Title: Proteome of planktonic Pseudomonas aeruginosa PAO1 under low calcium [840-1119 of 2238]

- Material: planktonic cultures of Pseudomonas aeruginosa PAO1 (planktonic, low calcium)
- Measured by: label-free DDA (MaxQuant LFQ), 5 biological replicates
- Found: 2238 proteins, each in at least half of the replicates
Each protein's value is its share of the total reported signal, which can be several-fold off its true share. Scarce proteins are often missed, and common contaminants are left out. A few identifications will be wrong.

840. metN2 (Methionine import ATP-binding protein MetN 2); 100 ppm
841. amiB (N-acetylmuramoyl-L-alanine amidase AmiC); 100 ppm
842. lpxO2 (Lipopolysaccharide biosynthetic protein LpxO2); 100 ppm
843. PA2464 (Secreted protein); 100 ppm
844. PA0371 (Insulinase family protein); 100 ppm
845. hslV (ATP-dependent protease subunit HslV); 100 ppm
846. ttcA (tRNA-cytidine(32) 2-sulfurtransferase); 100 ppm
847. iscR (IscR); 100 ppm
848. PA2823 (Uncharacterized protein); 100 ppm
849. PA2900 (Probable outer membrane protein); 100 ppm
850. aroQ1 (3-dehydroquinate dehydratase 1); 100 ppm
851. PA2665 (Probable transcriptional regulator); 100 ppm, seen in 4 of 5
852. pigA (Heme oxygenase PigA); 100 ppm
853. ftsE (Cell division ATP-binding protein FtsE); 100 ppm
854. xthA (Exodeoxyribonuclease III); 100 ppm
855. proB (Glutamate 5-kinase); 100 ppm
856. kdsB (3-deoxy-manno-octulosonate cytidylyltransferase); 100 ppm
857. PA0387 (dITP/XTP pyrophosphatase); 100 ppm
858. PA5414 (Uncharacterized protein); 100 ppm
859. coq7 (3-demethoxyubiquinol 3-hydroxylase); 100 ppm
860. ahpF (Alkyl hydroperoxide reductase subunit F); 99 ppm
861. surE (5'-nucleotidase SurE); 99 ppm
862. pssA (CDP-diacylglycerol--serine O-phosphatidyltransferase); 99 ppm
863. aer (Methyl-accepting chemotaxis protein Aer); 99 ppm
864. queA (S-adenosylmethionine:tRNA ribosyltransferase-isomerase); 99 ppm
865. cysE (serine O-acetyltransferase); 98 ppm
866. PA0926 (Uncharacterized protein); 98 ppm
867. opgH (Glucans biosynthesis glucosyltransferase H); 98 ppm
868. rlmE (Ribosomal RNA large subunit methyltransferase E); 98 ppm
869. nuoH (NADH-quinone oxidoreductase subunit H); 98 ppm
870. PA5257 (HemY N-terminal domain-containing protein); 98 ppm
871. PA2027 (Uncharacterized protein); 97 ppm
872. PA4636 (Phospholipid/glycerol acyltransferase domain-containing protein); 97 ppm
873. phhC (Aromatic-amino-acid aminotransferase); 97 ppm
874. pstS (Phosphate-binding protein PstS); 97 ppm
875. PA4963 (ABC-type transport auxiliary lipoprotein component domain-containing protein); 97 ppm
876. PA2957 (Probable transcriptional regulator); 97 ppm
877. rhdA (Thiosulfate sulfurtransferase); 97 ppm
878. pilY1 (Type IV pilus biogenesis factor PilY1); 97 ppm
879. PA4360 (Chromosome segregation ATPase); 96 ppm
880. parC (DNA topoisomerase 4 subunit A); 96 ppm
881. PA0946 (DUF2066 domain-containing protein); 96 ppm
882. clpA (ATP-binding protease component ClpA); 96 ppm
883. PA0429 (Nucleotide-diphospho-sugar transferase); 96 ppm
884. coaC (Coenzyme A biosynthesis bifunctional protein CoaBC); 96 ppm
885. PA2959 (Uncharacterized protein); 96 ppm
886. pilB (Type IV pilus assembly ATPase PilB); 96 ppm
887. wapR (Alpha-1,3-rhamnosyltransferase WapR); 96 ppm
888. hisH2 (Imidazole glycerol phosphate synthase subunit HisH 2); 96 ppm
889. pgi (Glucose-6-phosphate isomerase); 96 ppm
890. opdC (Histidine porin OpdC); 96 ppm
891. PA3341 (Probable transcriptional regulator); 95 ppm
892. rsmA (Ribosomal RNA small subunit methyltransferase A); 95 ppm
893. PA2982 (Biopolymer transporter ExbD); 95 ppm
894. queC (7-cyano-7-deazaguanine synthase); 95 ppm
895. PA1551 (Probable ferredoxin); 95 ppm
896. msrA (Peptide methionine sulfoxide reductase MsrA); 95 ppm
897. aroB (3-dehydroquinate synthase); 95 ppm
898. PA2323 (Probable glyceraldehyde-3-phosphate dehydrogenase); 95 ppm
899. tsaD (tRNA N6-adenosine threonylcarbamoyltransferase); 95 ppm
900. codA (Cytosine deaminase); 94 ppm
901. pilC (Type IV pilus assembly protein PilC); 94 ppm
902. PA5209 (CYTH domain-containing protein); 94 ppm
903. PA3539 (UPF0246 protein PA3539); 94 ppm
904. cmoA (Carboxy-S-adenosyl-L-methionine synthase); 94 ppm
905. PA5330 (DUF4124 domain-containing protein); 94 ppm
906. PA0959 (HIT domain-containing protein); 93 ppm
907. nuh (Nonspecific ribonucleoside hydrolase); 93 ppm
908. msbA (ATP-dependent lipid A-core flippase); 93 ppm
909. sspA (Stringent starvation protein A); 93 ppm
910. kynA (Tryptophan 2,3-dioxygenase); 93 ppm
911. hisC1 (Histidinol-phosphate aminotransferase 1); 93 ppm
912. folP (Dihydropteroate synthase); 93 ppm
913. wbpM (Nucleotide sugar epimerase/dehydratase WbpM); 93 ppm
914. purT (Formate-dependent phosphoribosylglycinamide formyltransferase); 93 ppm
915. parE (DNA topoisomerase 4 subunit B); 92 ppm
916. nfxB (HTH-type transcriptional regulator NfxB); 92 ppm, seen in 4 of 5
917. rnt (Ribonuclease T); 92 ppm
918. purN (Phosphoribosylglycinamide formyltransferase); 92 ppm
919. PA4772 (D-lactate dehydrogenase (cytochrome)); 92 ppm
920. PA5438 (Probable transcriptional regulator); 92 ppm
921. opdT (Tyrosine porin OpdT); 92 ppm
922. PA1939 (Uncharacterized protein); 92 ppm, seen in 3 of 5
923. PA3040 (DUF883 domain-containing protein); 92 ppm
924. PA4686 (Chromosome partitioning protein ParA); 92 ppm
925. fliN (Flagellar motor switch protein FliN); 92 ppm
926. coaE (Dephospho-CoA kinase); 91 ppm
927. cycH (Cytochrome c-type biogenesis protein CycH); 91 ppm
928. PA0805 (DUF3509 domain-containing protein); 91 ppm
929. lysP (Lysine-specific permease); 91 ppm
930. rpoN (RNA polymerase sigma-54 factor); 91 ppm
931. trpC (Indole-3-glycerol phosphate synthase); 91 ppm
932. PA2352 (Probable glycerophosphoryl diester phosphodiesterase); 90 ppm
933. ftsK (DNA translocase FtsK); 90 ppm
934. hemA (Glutamyl-tRNA reductase); 90 ppm
935. ispF (2-C-methyl-D-erythritol 2,4-cyclodiphosphate synthase); 90 ppm
936. pilT (Type IV pilus retractation ATPase PilT); 90 ppm
937. PA2490 (Cupin type-2 domain-containing protein); 90 ppm
938. cheZ (Protein phosphatase CheZ); 90 ppm
939. pdxH (Pyridoxine/pyridoxamine 5'-phosphate oxidase); 90 ppm
940. uvrD (DNA helicase II); 90 ppm
941. piuA (Probable TonB-dependent siderophore receptor PiuA); 90 ppm
942. metY (Homocysteine synthase); 90 ppm
943. hpd (4-hydroxyphenylpyruvate dioxygenase); 90 ppm
944. PA2797 (STAS domain-containing protein); 89 ppm
945. pmbA (PmbA protein); 89 ppm
946. potA2 (Spermidine/putrescine import ATP-binding protein PotA 2); 89 ppm
947. PA4928 (UPF0313 protein PA4928); 89 ppm
948. gbt (Glycine betaine transmethylase); 89 ppm
949. rimM (Ribosome maturation factor RimM); 88 ppm
950. PA0356 (HDOD domain-containing protein); 88 ppm
951. fabI (Enoyl-[acyl-carrier-protein] reductase [NADH] FabI); 88 ppm, seen in 4 of 5
952. PA1689 (Sulfatase N-terminal domain-containing protein); 88 ppm
953. murF (UDP-N-acetylmuramoyl-tripeptide--D-alanyl-D-alanine ligase); 88 ppm
954. trpE (Anthranilate synthase component 1); 87 ppm
955. PA5190 (Probable nitroreductase); 87 ppm
956. gshA (Glutamate--cysteine ligase); 87 ppm
957. PA2707 (AAA+ ATPase domain-containing protein); 87 ppm
958. PA0653 (OsmC family protein); 87 ppm
959. maeA (NAD-dependent malic enzyme); 87 ppm
960. mutL (DNA mismatch repair protein MutL); 87 ppm
961. PA3819 (Glycine zipper 2TM domain-containing protein); 87 ppm
962. ribC (Riboflavin synthase); 87 ppm
963. PA3983 (Magnesium and cobalt efflux protein CorC); 87 ppm
964. gcd (Glucose dehydrogenase); 87 ppm
965. PA0759 (Folate-binding protein); 86 ppm
966. PA3828 (Lipopolysaccharide export system permease protein LptF); 86 ppm
967. PA5138 (Solute-binding protein family 3/N-terminal domain-containing protein); 86 ppm
968. PA1618 (Putative esterase PA1618); 86 ppm
969. rlmL (Ribosomal RNA large subunit methyltransferase K/L); 86 ppm
970. leuA (2-isopropylmalate synthase); 86 ppm
971. prmB (Ribosomal protein uL3 glutamine methyltransferase); 86 ppm
972. PA0949 (NAD(P)H dehydrogenase (quinone)); 85 ppm
973. PA2732 (Helicase ATP-binding domain-containing protein); 85 ppm
974. rsmH (Ribosomal RNA small subunit methyltransferase H); 85 ppm
975. PA5335 (YicC family protein); 85 ppm
976. pilV (Type 4 fimbrial biogenesis protein PilV); 85 ppm
977. PA0832 (Metallo-beta-lactamase domain-containing protein); 85 ppm
978. sseA (Probable 3-mercaptopyruvate sulfurtransferase); 85 ppm
979. PA1206 (DUF1857 family protein); 85 ppm
980. gnuT (Gluconate permease); 85 ppm, seen in 4 of 5
981. lptC (Lipopolysaccharide export system protein LptC); 85 ppm
982. PA0335 (Histidinol-phosphatase); 84 ppm
983. ddlB (D-alanine--D-alanine ligase B); 84 ppm
984. PA4163 (Amidase domain-containing protein); 84 ppm
985. murD (UDP-N-acetylmuramoylalanine--D-glutamate ligase); 84 ppm
986. PA3081 (DUF1329 domain-containing protein); 83 ppm
987. gshB (Glutathione synthetase); 83 ppm
988. tse5 (Toxin protein Tse5); 83 ppm
989. PA2481 (Cytochrome c domain-containing protein); 83 ppm
990. PA3659 (Probable aminotransferase); 83 ppm
991. PA2482 (Probable cytochrome c); 83 ppm
992. thiI (tRNA sulfurtransferase); 82 ppm
993. cbrB (Alginate biosynthesis transcriptional regulatory protein AlgB); 82 ppm
994. PA1372 (DNA 3'-5' helicase II); 82 ppm
995. PA1749 (N-acetyltransferase domain-containing protein); 82 ppm
996. PA4715 (Probable aminotransferase); 82 ppm
997. PA2867 (Probable chemotaxis transducer); 82 ppm
998. PA3965 (Probable transcriptional regulator); 82 ppm
999. hcpA (Major exported protein); 82 ppm
1000. pilU (Type IV pilus ATPase PilU); 82 ppm
1001. PA5301 (Probable transcriptional regulator); 82 ppm
1002. PA0955 (Lipoprotein); 82 ppm
1003. PA0507 (3-methylmercaptopropionyl-CoA dehydrogenase); 81 ppm, seen in 3 of 5
1004. PA3453 (UPF0502 protein PA3453); 81 ppm
1005. ftsI (Peptidoglycan D,D-transpeptidase FtsI); 81 ppm
1006. dctP (C4-dicarboxylate-binding periplasmic protein DctP); 81 ppm
1007. PA3992 (Lytic murein transglycosylase); 81 ppm
1008. minC (Probable septum site-determining protein MinC); 80 ppm
1009. PA0318 (Fumarylacetoacetase-like C-terminal domain-containing protein); 80 ppm
1010. liuA (Isovaleryl-CoA dehydrogenase, mitochondrial); 80 ppm
1011. prmA (Ribosomal protein L11 methyltransferase); 80 ppm
1012. pcm (Protein-L-isoaspartate O-methyltransferase); 80 ppm
1013. queF (NADPH-dependent 7-cyano-7-deazaguanine reductase); 80 ppm
1014. murE (UDP-N-acetylmuramoyl-L-alanyl-D-glutamate--2,6-diaminopimelate ligase); 79 ppm
1015. rlmB (23S rRNA (guanosine-2'-O-)-methyltransferase RlmB); 79 ppm
1016. wbpK (Probable NAD-dependent epimerase/dehydratase WbpK); 79 ppm
1017. PA4872 (Oxaloacetate decarboxylase); 79 ppm
1018. PA4474 (Metalloprotease TldD); 79 ppm
1019. gltB (Glutamate synthase [NADPH] large chain); 78 ppm
1020. PA0329 (UPF0339 protein PA0329); 78 ppm
1021. PA4456 (Intermembrane phospholipid transport system ATP-binding protein MlaF); 78 ppm
1022. amgK (N-acetylmuramate/N-acetylglucosamine kinase); 78 ppm
1023. PA1941 (Cytochrome c domain-containing protein); 78 ppm
1024. PA3004 (S-methyl-5'-thioinosine phosphorylase); 78 ppm
1025. PA1748 (Probable enoyl-CoA hydratase/isomerase); 78 ppm
1026. PA0622 (Probable bacteriophage protein); 78 ppm
1027. PA1673 (Bacteriohemerythrin); 78 ppm
1028. PA5252 (Probable ATP-binding protein YheS); 78 ppm
1029. dxr (1-deoxy-D-xylulose 5-phosphate reductoisomerase); 78 ppm
1030. mcpK (Methyl-accepting chemotaxis protein McpK); 77 ppm
1031. PA1833 (Probable oxidoreductase); 77 ppm
1032. nrdR (Transcriptional repressor NrdR); 77 ppm
1033. gacS (histidine kinase); 77 ppm
1034. metXS (Homoserine O-succinyltransferase); 77 ppm
1035. wbpJ (Probable glycosyl transferase WbpJ); 77 ppm
1036. trmA (tRNA/tmRNA (uracil-C(5))-methyltransferase); 77 ppm
1037. PA3758 (Probable N-acetylglucosamine-6-phosphate deacetylase); 77 ppm, seen in 4 of 5
1038. PA1821 (Probable enoyl-CoA hydratase/isomerase); 76 ppm
1039. wbpH (Probable glycosyltransferase WbpH); 76 ppm
1040. gltD (Glutamate synthase small chain); 76 ppm
1041. hprA (Glycerate dehydrogenase); 76 ppm
1042. dadA1 (D-amino acid dehydrogenase 1); 76 ppm
1043. xenB (Xenobiotic reductase); 76 ppm
1044. hflX (GTPase HflX); 76 ppm
1045. pslD (PslD); 76 ppm
1046. PA2817 (Dehydrogenase); 75 ppm
1047. PA0919 (Bacterial virulence domain-containing protein); 75 ppm
1048. PA2462 (Filamentous haemagglutinin FhaB/tRNA nuclease CdiA-like TPS domain-containing protein); 75 ppm
1049. PA0660 (Uncharacterized protein); 75 ppm
1050. braF (High-affinity branched-chain amino acid transport ATP-binding protein BraF); 75 ppm
1051. PA1048 (Probable outer membrane protein); 75 ppm
1052. apt (Adenine phosphoribosyltransferase); 75 ppm
1053. fliG (Flagellar motor switch protein FliG); 75 ppm
1054. braG (High-affinity branched-chain amino acid transport ATP-binding protein BraG); 74 ppm
1055. dnaQ (DNA polymerase III subunit epsilon); 74 ppm
1056. clpV1 (AAA+ ATPase ClpV1); 74 ppm
1057. PA4564 (CreA protein); 74 ppm
1058. panD (Aspartate 1-decarboxylase); 74 ppm
1059. lptA (1-acyl-sn-glycerol-3-phosphate acyltransferase); 74 ppm
1060. PA2864 (DoxX family protein); 74 ppm
1061. PA4388 (Uncharacterized protein); 74 ppm
1062. pvdO (PvdO); 74 ppm
1063. PA1658 (Type VI secretion system contractile sheath large subunit); 74 ppm
1064. pta (Phosphate acetyltransferase); 74 ppm
1065. rnd (Ribonuclease D); 74 ppm
1066. PA3208 (Putative NAD(P)H nitroreductase); 74 ppm
1067. PA5279 (DUF484 family protein); 73 ppm
1068. wzz (O-antigen chain length regulator); 73 ppm
1069. mtnD (Acireductone dioxygenase); 73 ppm
1070. PA1293 (Strictosidine synthase conserved region domain-containing protein); 73 ppm
1071. phoP (Two-component response regulator PhoP); 73 ppm
1072. alkT (Rubredoxin-NAD(+) reductase); 73 ppm
1073. tssK1 (Type VI secretion system baseplate component TssK1); 73 ppm
1074. PA3538 (Probable ATP-binding component of ABC transporter); 73 ppm
1075. nrdJa (Vitamin B12-dependent ribonucleotide reductase); 72 ppm
1076. PA5108 (Outer membrane protein assembly factor BamE domain-containing protein); 72 ppm
1077. glpR (Glycerol-3-phosphate regulon repressor); 72 ppm
1078. aspP (ADP-ribose pyrophosphatase); 72 ppm
1079. PA4115 (Pyrimidine/purine nucleotide 5'-monophosphate nucleosidase); 72 ppm
1080. rnhA (Ribonuclease HI); 72 ppm
1081. pvdH (L-2,4-diaminobutyrate:2-ketoglutarate 4-aminotransferase, PvdH); 72 ppm
1082. pvdE (Pyoverdine biosynthesis protein PvdE); 71 ppm
1083. lgt (Phosphatidylglycerol--prolipoprotein diacylglyceryl transferase); 71 ppm
1084. adhA (alcohol dehydrogenase); 71 ppm
1085. PA2407 (High-affinity zinc uptake system protein ZnuA); 71 ppm
1086. PA5343 (NAD-dependent epimerase/dehydratase domain-containing protein); 71 ppm
1087. mrcA (Penicillin-binding protein 1A); 71 ppm
1088. proC (Pyrroline-5-carboxylate reductase); 71 ppm
1089. glpK2 (Glycerol kinase 2); 70 ppm
1090. PA1742 (Probable amidotransferase); 70 ppm
1091. PA3838 (Probable ATP-binding component of ABC transporter); 70 ppm
1092. ung (Uracil-DNA glycosylase); 70 ppm
1093. PA0170 (SiaC family regulatory phosphoprotein domain-containing protein); 70 ppm
1094. PA4778 (Uncharacterized HTH-type transcriptional regulator PA4778); 70 ppm
1095. PA3798 (Probable aminotransferase); 70 ppm
1096. PA1064 (Lipoprotein); 70 ppm
1097. pilX (Type 4 fimbrial biogenesis protein PilX); 70 ppm
1098. PA1068 (Probable heat shock protein (Hsp90 family)); 70 ppm
1099. PA2321 (Gluconokinase); 70 ppm
1100. exsD (Transcriptional antiactivator ExsD); 69 ppm
1101. PA1828 (Probable short-chain dehydrogenase); 69 ppm
1102. fdnH (Formate dehydrogenase iron-sulfur subunit); 69 ppm
1103. PA2831 (Peptidase M14 domain-containing protein); 69 ppm
1104. glk (Glucokinase); 69 ppm
1105. fimU (Type II secretion system protein H); 69 ppm
1106. PA4689 (Mce/MlaD domain-containing protein); 69 ppm
1107. PA3685 (tRNA threonylcarbamoyladenosine biosynthesis protein TsaB); 69 ppm
1108. thiD (hydroxymethylpyrimidine kinase); 69 ppm
1109. gloA (Lactoylglutathione lyase); 69 ppm
1110. fliF (Flagellar M-ring protein); 69 ppm
1111. pvdJ (PvdJ); 68 ppm
1112. PA1202 (Probable hydrolase); 68 ppm
1113. metH (Methionine synthase); 68 ppm
1114. PA5080 (Proline iminopeptidase); 68 ppm
1115. xcpT (Type II secretion system core protein G); 68 ppm
1116. migA (Alpha-1,6-rhamnosyltransferase MigA); 68 ppm
1117. PA3753 (Uncharacterized protein PA3753); 68 ppm
1118. atoB (Acetyl-CoA acetyltransferase); 68 ppm
1119. dsdA (Probable D-serine dehydratase); 68 ppm